Plasmodium falciparum PF3D7_1324900, L-lactate dehydrogenase

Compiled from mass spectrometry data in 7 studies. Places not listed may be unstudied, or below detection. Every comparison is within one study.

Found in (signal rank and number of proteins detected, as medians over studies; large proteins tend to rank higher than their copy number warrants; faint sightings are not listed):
asexual blood stage (Plasmodium falciparum with Homo sapiens): rank 6 of 5900 (1 study)
stage V gametocytes: rank 10 of 2300 (1 study)
cultured cells: rank 13 of 3500 (3 studies, 8 to 19)
cultured cells (Plasmodium falciparum with Homo sapiens): rank 120 of 2500 (1 study)
gametocytes: rank 410 of 4300 (1 study)

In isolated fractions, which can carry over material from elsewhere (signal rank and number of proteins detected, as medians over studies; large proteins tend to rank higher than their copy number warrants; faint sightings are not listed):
gametocytes, 35-45% sucrose fraction: rank 5 of 1700 (1 study)
gametocytes, 45-60% sucrose fraction: rank 6 of 1700 (1 study)
gametocytes, 25-35% sucrose fraction: rank 10 of 1600 (1 study)